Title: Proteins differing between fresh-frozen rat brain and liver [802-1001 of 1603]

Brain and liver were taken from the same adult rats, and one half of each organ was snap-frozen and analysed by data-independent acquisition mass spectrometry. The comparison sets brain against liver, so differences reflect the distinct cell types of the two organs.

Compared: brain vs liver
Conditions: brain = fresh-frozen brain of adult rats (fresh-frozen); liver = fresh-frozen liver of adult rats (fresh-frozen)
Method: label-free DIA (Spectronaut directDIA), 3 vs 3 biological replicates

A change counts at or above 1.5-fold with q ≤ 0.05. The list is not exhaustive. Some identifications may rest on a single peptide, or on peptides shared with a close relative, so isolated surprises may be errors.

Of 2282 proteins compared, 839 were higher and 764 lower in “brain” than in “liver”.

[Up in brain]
{"Gene name": "Tollip", "Name": "Toll-interacting protein", "Factor": "2.6-fold", "Consistent replicates": "3/3"}
{"Gene name": "Wdr1", "Name": "WD repeat-containing protein 1", "Factor": "2.6-fold", "Consistent replicates": "3/3"}
{"Gene name": "Adpgk", "Name": "ADP-dependent glucokinase", "Factor": "2.6-fold", "Consistent replicates": "2/2"}
{"Gene name": "Vdac1", "Name": "Non-selective voltage-gated ion channel VDAC1", "Factor": "2.6-fold", "Consistent replicates": "3/3"}
{"Gene name": "Ca2", "Name": "Carbonic anhydrase 2", "Factor": "2.5-fold", "Consistent replicates": "3/3"}
{"Gene name": "Csnk2a1", "Name": "Casein kinase II subunit alpha", "Factor": "2.5-fold", "Consistent replicates": "3/3"}
{"Gene name": "Stx12", "Name": "Syntaxin-12", "Factor": "2.5-fold", "Consistent replicates": "3/3"}
{"Gene name": "Tmpo", "Name": "", "Factor": "2.5-fold", "Consistent replicates": "3/3"}
{"Gene name": "Nap1l1", "Name": "Nucleosome assembly protein 1-like 1", "Factor": "2.5-fold", "Consistent replicates": "3/3"}
{"Gene name": "Rab11b", "Name": "Ras-related protein Rab-11B", "Factor": "2.5-fold", "Consistent replicates": "3/3"}
{"Gene name": "Ube2v1", "Name": "Ubiquitin conjugating enzyme E2 V1", "Factor": "2.5-fold", "Consistent replicates": "3/3"}
{"Gene name": "Dpp7", "Name": "Dipeptidyl peptidase 2", "Factor": "2.5-fold", "Consistent replicates": "2/2"}
{"Gene name": "Glul", "Name": "Glutamine synthetase", "Factor": "2.5-fold", "Consistent replicates": "3/3"}
{"Gene name": "Tnc", "Name": "Tenascin", "Factor": "2.4-fold", "Consistent replicates": "2/2"}
{"Gene name": "Atp2a2", "Name": "Sarcoplasmic/endoplasmic reticulum calcium ATPase 2", "Factor": "2.4-fold", "Consistent replicates": "3/3"}
{"Gene name": "Cfl2", "Name": "Cofilin 2", "Factor": "2.4-fold", "Consistent replicates": "3/3"}
{"Gene name": "Agfg1", "Name": "Arf-GAP domain and FG repeat-containing protein 1", "Factor": "2.4-fold", "Consistent replicates": "2/2"}
{"Gene name": "Actg1", "Name": "Actin, cytoplasmic 2", "Factor": "2.4-fold", "Consistent replicates": "3/3"}
{"Gene name": "Atp6v1g1", "Name": "V-type proton ATPase subunit G", "Factor": "2.4-fold", "Consistent replicates": "3/3"}
{"Gene name": "Cand1", "Name": "Cullin-associated NEDD8-dissociated protein 1", "Factor": "2.4-fold", "Consistent replicates": "3/3"}
{"Gene name": "Ppp1r7", "Name": "Protein phosphatase 1 regulatory subunit 7", "Factor": "2.4-fold", "Consistent replicates": "3/3"}
{"Gene name": "Ndufs7", "Name": "", "Factor": "2.4-fold", "Consistent replicates": "3/3"}
{"Gene name": "Eloc", "Name": "Elongin-C", "Factor": "2.4-fold", "Consistent replicates": "2/2"}
{"Gene name": "Hp1bp3", "Name": "Heterochromatin protein 1-binding protein 3", "Factor": "2.3-fold", "Consistent replicates": "3/3"}
{"Gene name": "Cox7a2l", "Name": "Cytochrome c oxidase subunit 7A2-like, mitochondrial", "Factor": "2.3-fold", "Consistent replicates": "3/3"}
{"Gene name": "Cd47", "Name": "Leukocyte surface antigen CD47", "Factor": "2.3-fold", "Consistent replicates": "2/2"}
{"Gene name": "Fkbp1a", "Name": "Peptidyl-prolyl cis-trans isomerase FKBP1A", "Factor": "2.3-fold", "Consistent replicates": "3/3"}
{"Gene name": "Rab14", "Name": "Ras-related protein Rab-14", "Factor": "2.3-fold", "Consistent replicates": "3/3"}
{"Gene name": "Sh3bgrl3", "Name": "SH3 domain-binding glutamic acid-rich-like protein 3", "Factor": "2.3-fold", "Consistent replicates": "3/3"}
{"Gene name": "Cds2", "Name": "Phosphatidate cytidylyltransferase 2", "Factor": "2.3-fold", "Consistent replicates": "3/3"}
{"Gene name": "Tpd52", "Name": "Tumor protein D52", "Factor": "2.3-fold", "Consistent replicates": "3/3"}
{"Gene name": "Mdh1", "Name": "Malate dehydrogenase, cytoplasmic", "Factor": "2.3-fold", "Consistent replicates": "3/3"}
{"Gene name": "Usp5", "Name": "Ubiquitin carboxyl-terminal hydrolase", "Factor": "2.3-fold", "Consistent replicates": "3/3"}
{"Gene name": "Hgs", "Name": "Hepatocyte growth factor-regulated tyrosine kinase substrate", "Factor": "2.3-fold", "Consistent replicates": "3/3"}
{"Gene name": "Get3", "Name": "ATPase Get3", "Factor": "2.3-fold", "Consistent replicates": "3/3"}
{"Gene name": "Gatd1", "Name": "Glutamine amidotransferase-like class 1 domain-containing protein 1", "Factor": "2.3-fold", "Consistent replicates": "3/3"}
{"Gene name": "Vta1", "Name": "Vesicle trafficking 1", "Factor": "2.2-fold", "Consistent replicates": "2/2"}
{"Gene name": "Kif5b", "Name": "Kinesin-1 heavy chain", "Factor": "2.2-fold", "Consistent replicates": "3/3"}
{"Gene name": "Ppp1ca", "Name": "Serine/threonine-protein phosphatase PP1-alpha catalytic subunit", "Factor": "2.2-fold", "Consistent replicates": "2/2"}
{"Gene name": "Hsp90aa1", "Name": "Heat shock protein HSP 90-alpha", "Factor": "2.2-fold", "Consistent replicates": "3/3"}
{"Gene name": "Ap1g1", "Name": "AP-1 complex subunit gamma", "Factor": "2.2-fold", "Consistent replicates": "3/3"}
{"Gene name": "Tpi1", "Name": "Triosephosphate isomerase", "Factor": "2.2-fold", "Consistent replicates": "3/3"}
{"Gene name": "Apoo", "Name": "MICOS complex subunit", "Factor": "2.2-fold", "Consistent replicates": "3/3"}
{"Gene name": "Cops5", "Name": "COP9 signalosome complex subunit 5", "Factor": "2.2-fold", "Consistent replicates": "3/3"}
{"Gene name": "Epn1", "Name": "Epsin-1", "Factor": "2.2-fold", "Consistent replicates": "3/3"}
{"Gene name": "Pdhx", "Name": "Dihydrolipoamide acetyltransferase component of pyruvate dehydrogenase complex", "Factor": "2.2-fold", "Consistent replicates": "3/3"}
{"Gene name": "Wars1", "Name": "Tryptophan--tRNA ligase, cytoplasmic", "Factor": "2.2-fold", "Consistent replicates": "3/3"}
{"Gene name": "Cbx3", "Name": "Chromobox 3", "Factor": "2.2-fold", "Consistent replicates": "2/2"}
{"Gene name": "Rnpep", "Name": "Aminopeptidase B", "Factor": "2.2-fold", "Consistent replicates": "3/3"}
{"Gene name": "Pfkl", "Name": "ATP-dependent 6-phosphofructokinase, liver type", "Factor": "2.2-fold", "Consistent replicates": "3/3"}

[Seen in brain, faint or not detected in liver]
{"Gene": "Nudt3", "Name": "Diphosphoinositol polyphosphate phosphohydrolase 1", "Replicates detected": "3/3"}
{"Gene": "Adam23", "Name": "ADAM metallopeptidase domain 23", "Replicates detected": "3/3"}
{"Gene": "Epb41l1", "Name": "Erythrocyte membrane protein band 4.1-like 1", "Replicates detected": "3/3"}
{"Gene": "Gabrb2", "Name": "Gamma-aminobutyric acid receptor subunit beta-2", "Replicates detected": "3/3"}
{"Gene": "Gabra1", "Name": "Gamma-aminobutyric acid receptor subunit alpha-1", "Replicates detected": "3/3"}
{"Gene": "Ctbp2", "Name": "C-terminal-binding protein 2", "Replicates detected": "3/3"}
{"Gene": "Tppp3", "Name": "Tubulin polymerization-promoting protein family member 3", "Replicates detected": "3/3"}
{"Gene": "Cav1", "Name": "Caveolin-1", "Replicates detected": "3/3"}
{"Gene": "Ndrg4", "Name": "Protein NDRG4", "Replicates detected": "3/3"}
{"Gene": "Ykt6", "Name": "Synaptobrevin homolog YKT6", "Replicates detected": "3/3"}
{"Gene": "Wasf1", "Name": "Actin-binding protein WASF1", "Replicates detected": "3/3"}
{"Gene": "Klc2", "Name": "Kinesin light chain", "Replicates detected": "3/3"}
{"Gene": "Add2", "Name": "Adducin 2", "Replicates detected": "3/3"}
{"Gene": "Scn2b", "Name": "Sodium channel regulatory subunit beta-2", "Replicates detected": "3/3"}
{"Gene": "Rab6b", "Name": "Ras-related protein Rab-6B", "Replicates detected": "3/3"}
{"Gene": "Elavl4", "Name": "ELAV-like protein 4", "Replicates detected": "3/3"}
{"Gene": "Dclk1", "Name": "Serine/threonine-protein kinase DCLK1", "Replicates detected": "3/3"}
{"Gene": "S100a1", "Name": "Protein S100-A1", "Replicates detected": "3/3"}
{"Gene": "Prrt2", "Name": "Proline-rich transmembrane protein 2", "Replicates detected": "3/3"}
{"Gene": "Sparcl1", "Name": "SPARC-like protein 1", "Replicates detected": "3/3"}
{"Gene": "Lsamp", "Name": "Limbic system-associated membrane protein", "Replicates detected": "3/3"}
{"Gene": "Wdr7", "Name": "WD repeat-containing protein 7", "Replicates detected": "3/3"}
{"Gene": "Slc17a7", "Name": "Vesicular glutamate transporter 1", "Replicates detected": "3/3"}
{"Gene": "Slc1a6", "Name": "Excitatory amino acid transporter 4", "Replicates detected": "3/3"}
{"Gene": "Irgq", "Name": "Immunity-related GTPase Q", "Replicates detected": "3/3"}
{"Gene": "Fxyd7", "Name": "FXYD domain-containing ion transport regulator 7", "Replicates detected": "3/3"}
{"Gene": "Impact", "Name": "Protein IMPACT", "Replicates detected": "3/3"}
{"Gene": "Prepl", "Name": "Prolyl endopeptidase-like", "Replicates detected": "3/3"}
{"Gene": "Kif2a", "Name": "Kinesin-like protein KIF2A", "Replicates detected": "3/3"}
{"Gene": "Endod1", "Name": "Endonuclease domain containing 1", "Replicates detected": "3/3"}
{"Gene": "Lxn", "Name": "Latexin", "Replicates detected": "3/3"}
{"Gene": "Iqsec1", "Name": "IQ motif and SEC7 domain-containing protein 1", "Replicates detected": "3/3"}
{"Gene": "Cntnap1", "Name": "Contactin-associated protein 1", "Replicates detected": "3/3"}
{"Gene": "Rph3a", "Name": "Rabphilin-3A", "Replicates detected": "3/3"}
{"Gene": "Gsk3a", "Name": "Glycogen synthase kinase-3 alpha", "Replicates detected": "3/3"}
{"Gene": "Slc6a9", "Name": "Sodium- and chloride-dependent glycine transporter 1", "Replicates detected": "3/3"}
{"Gene": "Cadm1", "Name": "Cell adhesion molecule 1", "Replicates detected": "3/3"}
{"Gene": "Mthfd1l", "Name": "Monofunctional C1-tetrahydrofolate synthase, mitochondrial", "Replicates detected": "3/3"}
{"Gene": "ENSRNOG00000064986", "Name": "", "Replicates detected": "3/3"}
{"Gene": "Akr1b10", "Name": "aldose reductase", "Replicates detected": "3/3"}
{"Gene": "Dbn1", "Name": "Drebrin", "Replicates detected": "3/3"}
{"Gene": "Dnajc6", "Name": "Auxilin", "Replicates detected": "3/3"}
{"Gene": "Adh6", "Name": "Alcohol dehydrogenase 6", "Replicates detected": "3/3"}
{"Gene": "Nap1l5", "Name": "Nucleosome assembly protein 1-like 5", "Replicates detected": "3/3"}
{"Gene": "Gap43", "Name": "Neuromodulin", "Replicates detected": "3/3"}
{"Gene": "Rhoc", "Name": "Ras homolog gene family, member C", "Replicates detected": "3/3"}
{"Gene": "Sfxn5", "Name": "Sideroflexin-5", "Replicates detected": "3/3"}
{"Gene": "Cyb5r1", "Name": "NADH-cytochrome b5 reductase 1", "Replicates detected": "3/3"}
{"Gene": "Lin7c", "Name": "Protein lin-7 homolog C", "Replicates detected": "3/3"}
{"Gene": "Ap3m2", "Name": "AP-3 complex subunit mu-2", "Replicates detected": "3/3"}

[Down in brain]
{"Symbol": "Psme2", "Description": "Proteasome activator complex subunit 2", "Factor": "2.9-fold", "Consistent replicates": "3/3"}
{"Symbol": "Cbr4", "Description": "3-oxoacyl-[acyl-carrier-protein] reductase", "Factor": "2.9-fold", "Consistent replicates": "2/2"}
{"Symbol": "Cpox", "Description": "Oxygen-dependent coproporphyrinogen-III oxidase, mitochondrial", "Factor": "2.8-fold", "Consistent replicates": "2/2"}
{"Symbol": "Gstt2", "Description": "Glutathione S-transferase theta-2", "Factor": "2.8-fold", "Consistent replicates": "3/3"}
{"Symbol": "Rpl23a", "Description": "Large ribosomal subunit protein uL23", "Factor": "2.8-fold", "Consistent replicates": "3/3"}
{"Symbol": "Rpl13", "Description": "Large ribosomal subunit protein eL13", "Factor": "2.8-fold", "Consistent replicates": "3/3"}
{"Symbol": "Blvrb", "Description": "", "Factor": "2.8-fold", "Consistent replicates": "3/3"}
{"Symbol": "Oscp1", "Description": "", "Factor": "2.8-fold", "Consistent replicates": "3/3"}
{"Symbol": "Apmap", "Description": "Adipocyte plasma membrane-associated protein", "Factor": "2.8-fold", "Consistent replicates": "3/3"}
{"Symbol": "Acad8", "Description": "Isobutyryl-CoA dehydrogenase, mitochondrial", "Factor": "2.8-fold", "Consistent replicates": "2/2"}
{"Symbol": "Ethe1", "Description": "", "Factor": "2.8-fold", "Consistent replicates": "3/3"}
{"Symbol": "Gm2a", "Description": "Ganglioside GM2 activator", "Factor": "2.8-fold", "Consistent replicates": "2/2"}
{"Symbol": "Mix23", "Description": "Protein MIX23", "Factor": "2.8-fold", "Consistent replicates": "3/3"}
{"Symbol": "Rps28", "Description": "Small ribosomal subunit protein eS28", "Factor": "2.8-fold", "Consistent replicates": "2/2"}
{"Symbol": "Ech1", "Description": "Delta(3,5)-Delta(2,4)-dienoyl-CoA isomerase, mitochondrial", "Factor": "2.8-fold", "Consistent replicates": "3/3"}
{"Symbol": "Rps20", "Description": "Small ribosomal subunit protein uS10", "Factor": "2.8-fold", "Consistent replicates": "3/3"}
{"Symbol": "Ldha", "Description": "L-lactate dehydrogenase A chain", "Factor": "2.7-fold", "Consistent replicates": "3/3"}
{"Symbol": "Rpl12", "Description": "Large ribosomal subunit protein uL11", "Factor": "2.7-fold", "Consistent replicates": "3/3"}
{"Symbol": "Serpina1", "Description": "Alpha-1-antiproteinase", "Factor": "2.7-fold", "Consistent replicates": "3/3"}
{"Symbol": "Hagh", "Description": "Hydroxyacylglutathione hydrolase, mitochondrial", "Factor": "2.7-fold", "Consistent replicates": "3/3"}
{"Symbol": "Ttc38", "Description": "Tetratricopeptide repeat protein 38", "Factor": "2.7-fold", "Consistent replicates": "2/2"}
{"Symbol": "Stt3a", "Description": "Dolichyl-diphosphooligosaccharide--protein glycosyltransferase subunit STT3A", "Factor": "2.7-fold", "Consistent replicates": "3/3"}
{"Symbol": "Rpl38", "Description": "Large ribosomal subunit protein eL38", "Factor": "2.7-fold", "Consistent replicates": "3/3"}
{"Symbol": "Pnp", "Description": "Purine nucleoside phosphorylase", "Factor": "2.7-fold", "Consistent replicates": "3/3"}
{"Symbol": "Ptbp1", "Description": "Polypyrimidine tract-binding protein 1", "Factor": "2.7-fold", "Consistent replicates": "3/3"}
{"Symbol": "Rdx", "Description": "Radixin", "Factor": "2.7-fold", "Consistent replicates": "3/3"}
{"Symbol": "Rpl17", "Description": "Large ribosomal subunit protein uL22", "Factor": "2.7-fold", "Consistent replicates": "3/3"}
{"Symbol": "LOC134480579", "Description": "Large ribosomal subunit protein eL21", "Factor": "2.7-fold", "Consistent replicates": "3/3"}
{"Symbol": "Gss", "Description": "Glutathione synthetase", "Factor": "2.7-fold", "Consistent replicates": "3/3"}
{"Symbol": "Gsr", "Description": "Glutathione reductase", "Factor": "2.7-fold", "Consistent replicates": "3/3"}
{"Symbol": "Coq3", "Description": "Ubiquinone biosynthesis O-methyltransferase, mitochondrial", "Factor": "2.7-fold", "Consistent replicates": "2/2"}
{"Symbol": "Hsd17b11", "Description": "Estradiol 17-beta-dehydrogenase 11", "Factor": "2.6-fold", "Consistent replicates": "2/2"}
{"Symbol": "Cyp51a1", "Description": "Lanosterol 14-alpha demethylase", "Factor": "2.6-fold", "Consistent replicates": "2/2"}
{"Symbol": "Ppib", "Description": "Peptidyl-prolyl cis-trans isomerase B", "Factor": "2.6-fold", "Consistent replicates": "3/3"}
{"Symbol": "Aldh1b1", "Description": "Aldehyde dehydrogenase X, mitochondrial", "Factor": "2.6-fold", "Consistent replicates": "3/3"}
{"Symbol": "Abcd3", "Description": "ATP-binding cassette sub-family D member 3", "Factor": "2.6-fold", "Consistent replicates": "3/3"}
{"Symbol": "Rps3a", "Description": "Small ribosomal subunit protein eS1", "Factor": "2.6-fold", "Consistent replicates": "3/3"}
{"Symbol": "Rpl32", "Description": "Large ribosomal subunit protein eL32", "Factor": "2.6-fold", "Consistent replicates": "3/3"}
{"Symbol": "Mcee", "Description": "Methylmalonyl CoA epimerase", "Factor": "2.6-fold", "Consistent replicates": "3/3"}
{"Symbol": "Erp44", "Description": "", "Factor": "2.6-fold", "Consistent replicates": "3/3"}
{"Symbol": "Mccc2", "Description": "Methylcrotonoyl-CoA carboxylase beta chain, mitochondrial", "Factor": "2.5-fold", "Consistent replicates": "3/3"}
{"Symbol": "Gls2", "Description": "Glutaminase liver isoform, mitochondrial", "Factor": "2.5-fold", "Consistent replicates": "3/3"}
{"Symbol": "Rps15", "Description": "Small ribosomal subunit protein uS19", "Factor": "2.5-fold", "Consistent replicates": "3/3"}
{"Symbol": "Rpl5", "Description": "Large ribosomal subunit protein uL18", "Factor": "2.5-fold", "Consistent replicates": "3/3"}
{"Symbol": "Atox1", "Description": "Copper transport protein ATOX1", "Factor": "2.5-fold", "Consistent replicates": "3/3"}
{"Symbol": "Rpl6", "Description": "Large ribosomal subunit protein eL6", "Factor": "2.5-fold", "Consistent replicates": "3/3"}
{"Symbol": "Ctsa", "Description": "Carboxypeptidase", "Factor": "2.5-fold", "Consistent replicates": "3/3"}
{"Symbol": "Fgg", "Description": "Fibrinogen gamma chain", "Factor": "2.5-fold", "Consistent replicates": "3/3"}
{"Symbol": "Akr1a1", "Description": "Aldo-keto reductase family 1 member A1", "Factor": "2.5-fold", "Consistent replicates": "3/3"}
{"Symbol": "Sar1b", "Description": "Small COPII coat GTPase SAR1B", "Factor": "2.5-fold", "Consistent replicates": "3/3"}

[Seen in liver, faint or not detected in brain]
{"Gene": "Cyp4a10", "Protein": "Cytochrome P450 4A10", "Replicates detected": "3/3"}
{"Gene": "Sec61a1", "Protein": "Protein transport protein Sec61 subunit alpha isoform 1", "Replicates detected": "3/3"}
{"Gene": "Tgfbi", "Protein": "Transforming growth factor-beta-induced protein ig-h3", "Replicates detected": "3/3"}
{"Gene": "Cyp1a2", "Protein": "Cytochrome P450 1A2", "Replicates detected": "3/3"}
{"Gene": "Fggy", "Protein": "FGGY carbohydrate kinase domain containing", "Replicates detected": "3/3"}
{"Gene": "Asgr2", "Protein": "Asialoglycoprotein receptor 2", "Replicates detected": "3/3"}
{"Gene": "Abcb11", "Protein": "Bile salt export pump", "Replicates detected": "3/3"}
{"Gene": "Ust5r", "Protein": "Integral membrane transport protein UST5r", "Replicates detected": "3/3"}
{"Gene": "Gchfr", "Protein": "GTP cyclohydrolase 1 feedback regulatory protein", "Replicates detected": "3/3"}
{"Gene": "Dera", "Protein": "deoxyribose-phosphate aldolase", "Replicates detected": "3/3"}
{"Gene": "Sts", "Protein": "Steryl-sulfatase", "Replicates detected": "3/3"}
{"Gene": "Vamp8", "Protein": "Vesicle-associated membrane protein 8", "Replicates detected": "3/3"}
{"Gene": "Cyp2b1/Cyp2b2", "Protein": "Cytochrome P450 2B1", "Replicates detected": "3/3"}
{"Gene": "Sds", "Protein": "L-serine dehydratase/L-threonine deaminase", "Replicates detected": "3/3"}
{"Gene": "Pcna", "Protein": "Proliferating cell nuclear antigen", "Replicates detected": "3/3"}
{"Gene": "Sdf2l1", "Protein": "Stromal cell-derived factor 2-like 1", "Replicates detected": "3/3"}
{"Gene": "Mug6", "Protein": "C3 and PZP-like, alpha-2-macroglobulin domain containing 8", "Replicates detected": "3/3"}
{"Gene": "Arpc1b", "Protein": "Actin-related protein 2/3 complex subunit 1B", "Replicates detected": "3/3"}
{"Gene": "Ccdc47", "Protein": "PAT complex subunit CCDC47", "Replicates detected": "3/3"}
{"Gene": "Iyd", "Protein": "Iodotyrosine deiodinase 1", "Replicates detected": "3/3"}
{"Gene": "Pm20d1", "Protein": "N-fatty-acyl-amino acid synthase/hydrolase PM20D1", "Replicates detected": "3/3"}
{"Gene": "Acp6", "Protein": "Acid phosphatase 6, lysophosphatidic", "Replicates detected": "3/3"}
{"Gene": "Rig1", "Protein": "RNA helicase", "Replicates detected": "3/3"}
{"Gene": "Steap4", "Protein": "Metalloreductase STEAP4", "Replicates detected": "3/3"}
{"Gene": "Sec24d", "Protein": "SEC24 homolog D, COPII coat complex component", "Replicates detected": "3/3"}
{"Gene": "Dhcr24", "Protein": "Delta(24)-sterol reductase", "Replicates detected": "3/3"}
{"Gene": "Mrc1", "Protein": "Macrophage mannose receptor 1", "Replicates detected": "3/3"}
{"Gene": "Serpinf2", "Protein": "Serpin family F member 2", "Replicates detected": "3/3"}
{"Gene": "Atp11c", "Protein": "Phospholipid-transporting ATPase", "Replicates detected": "3/3"}
{"Gene": "Plin3", "Protein": "Perilipin", "Replicates detected": "3/3"}
{"Gene": "Serpina3n", "Protein": "Serine protease inhibitor A3N", "Replicates detected": "3/3"}
{"Gene": "Nat1", "Protein": "Arylamine N-acetyltransferase 1", "Replicates detected": "3/3"}
{"Gene": "Ifi47", "Protein": "Interferon gamma inducible protein 47", "Replicates detected": "3/3"}
{"Gene": "Sec11a", "Protein": "Signal peptidase complex catalytic subunit SEC11A", "Replicates detected": "3/3"}
{"Gene": "Itih2", "Protein": "Inter-alpha-trypsin inhibitor heavy chain 2", "Replicates detected": "3/3"}
{"Gene": "Gsta5", "Protein": "Glutathione S-transferase alpha-5", "Replicates detected": "3/3"}
{"Gene": "Abcc2", "Protein": "ATP-binding cassette sub-family C member 2", "Replicates detected": "3/3"}
{"Gene": "Slc10a1", "Protein": "Hepatic sodium/bile acid cotransporter", "Replicates detected": "3/3"}
{"Gene": "Inhca", "Protein": "Inhibitor of carbonic anhydrase", "Replicates detected": "3/3"}
{"Gene": "Adh4", "Protein": "Alcohol dehydrogenase class-3", "Replicates detected": "3/3"}
{"Gene": "Lcat", "Protein": "Phosphatidylcholine-sterol acyltransferase", "Replicates detected": "3/3"}
{"Gene": "Prrc1", "Protein": "Protein PRRC1", "Replicates detected": "3/3"}
{"Gene": "Akr1e2", "Protein": "1,5-anhydro-D-fructose reductase", "Replicates detected": "3/3"}
{"Gene": "Gsta6", "Protein": "Glutathione S-transferase A6", "Replicates detected": "3/3"}
{"Gene": "Trim25", "Protein": "E3 ubiquitin/ISG15 ligase TRIM25", "Replicates detected": "3/3"}
{"Gene": "Ctsz", "Protein": "Cathepsin Z", "Replicates detected": "3/3"}
{"Gene": "Srpra", "Protein": "", "Replicates detected": "3/3"}
{"Gene": "St6gal1", "Protein": "Beta-galactoside alpha-2,6-sialyltransferase 1", "Replicates detected": "3/3"}
{"Gene": "Gns", "Protein": "N-acetylglucosamine-6-sulfatase", "Replicates detected": "3/3"}
{"Gene": "Psmb8", "Protein": "Proteasome subunit beta type-8", "Replicates detected": "3/3"}